LDHAL6B, L-lactate dehydrogenase A-like 6B in Homo sapiens

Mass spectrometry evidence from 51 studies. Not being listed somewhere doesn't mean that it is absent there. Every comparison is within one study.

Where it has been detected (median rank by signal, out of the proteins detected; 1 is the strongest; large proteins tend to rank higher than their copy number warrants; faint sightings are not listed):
• HEK293 Flp-In cells	rank 74 of 8400 (1 study)
• sperm	rank 97 of 2600 (9 studies, middle half 69 to 450)
• IMR-90 cells	rank 230 of 7500 (1 study)
• temporal lobe	rank 550 of 3800 (1 study)
• testis	rank 820 of 5700 (1 study)
• tumor interstitial fluid	rank 540 of 2200 (1 study)
• MO3.13 cells	rank 540 of 1500 (2 studies, 140 to 940)
• iPSC-derived endothelial cells	rank 1200 of 6700 (1 study)
• saliva	rank 610 of 1000 (1 study)
• tear fluid	rank 930 of 2400 (2 studies, 430 to 1400)
• chorionic villi	rank 750 of 1500 (1 study)
• seminal plasma	rank 540 of 780 (1 study)
• colon organoids	rank 1700 of 7500 (1 study)
• MV4-11 cells	rank 1800 of 8100 (2 studies, 620 to 3000)
• urinary bladder	rank 810 of 1600 (1 study)
• pelvis	rank 1500 of 5400 (1 study)
• ovary	rank 1000 of 2300 (1 study)
• heart	rank 1000 of 2000 (1 study)
• CD8+ T cells	rank 1200 of 2900 (1 study)
• aortic valve	rank 1400 of 3800 (1 study)
• hCMEC/D3 cells	rank 1300 of 3200 (1 study)
• Caki-1 cells	rank 1100 of 2200 (1 study)
• HK-2 cells	rank 1600 of 4600 (2 studies, 770 to 2500)
• iPSC-derived neural stem cells	rank 940 of 1500 (1 study)
• semen	rank 1100 of 1800 (1 study)
• ACH-3P cells	rank 1300 of 2600 (1 study)
• iPSC-derived neural stem cells (Homo sapiens with Dengue virus)	rank 1000 of 1500 (1 study)
• appendix	rank 1200 of 2000 (1 study)
• vertebra	rank 2200 of 5700 (1 study)
• adrenal gland	rank 1700 of 3600 (1 study)
• decidua	rank 1300 of 1900 (1 study)
• HUVEC	rank 2800 of 7700 (2 studies, 1200 to 4400)
• medulla oblongata	rank 1700 of 2900 (1 study)
• pancreas	rank 2700 of 6400 (2 studies, 2700 to 2800)
• cerebellum	rank 2200 of 3900 (1 study)
• T cells	rank 2400 of 4400 (1 study)
• cerebral cortex	rank 2700 of 5500 (1 study)
• brain	rank 2300 of 3800 (1 study)
• glioblastoma cells	rank 2200 of 3200 (1 study)
• endometrium	rank 2500 of 4000 (1 study)
• MUTZ-3 cells	rank 2700 of 4200 (1 study)
• A2780 cells	rank 3800 of 7300 (1 study)
• transplanted colon organoids	rank 3700 of 6700 (1 study)
• skull	rank 3300 of 5100 (1 study)
• exocrine pancreas	rank 4100 of 6700 (1 study)
• colon goblet cells	rank 4600 of 6800 (1 study)

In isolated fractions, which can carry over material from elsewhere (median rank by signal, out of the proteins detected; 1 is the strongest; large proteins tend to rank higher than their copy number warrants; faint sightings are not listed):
• IMR-90 cells, soluble fraction	rank 1200 of 7100 (1 study)

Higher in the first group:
• COVID-19 patients vs healthy controls — high-abundance-protein-depleted serum from adult humans — 1.5x (n=7)
• differentiated cells vs stem cells — differentiated epithelial cells of human colon organoids grown in vitro vs stem cells of human colon organoids grown in vitro — 1.7x (n=3)
• MG132 vs DMSO in cysteine-free medium — human HEK293T cells — 4x (n=4)
• MLN4924 vs DMSO in cysteine-free medium — human HEK293T cells — 3.5x (n=4)
• etoposide-resistant WERI-ETOR vs parental WERI-RB1 — human WERI-RB1 retinoblastoma cells — 2.2x (n=5)

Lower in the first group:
• day 17 of differentiation vs day 0 — human induced pluripotent stem cells differentiated into keratinocytes in culture — 4.7x (n=5)
• long-term endurance training vs untrained, in men — vastus lateralis skeletal muscle of adult men — 2.2x (n=9)
• TBXT-inhibiting DARPin D4 vs control DARPin E3_5, both with non-targeting sgRNA — human UM-Chor1 chordoma cells expressing Cas9 — 2.9x (n=3)

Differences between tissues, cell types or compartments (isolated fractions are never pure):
• density fraction 4 (endo-lysosomal-enriched EVs) vs fraction 1 (plasma membrane-enriched EVs) — extracellular vesicles isolated by density gradient from postmortem brain tissue of individuals with Alzheimer's disease — 2.6x lower (n=8)
• FOXJ1-positive vs FOXJ1-negative epithelium — laser-microdissected epithelial cells from human fallopian tube lesions and high-grade serous carcinoma — 2.3x lower (n=25)
• skull vs pelvis — Homo sapiens — 2.6x lower (n=15)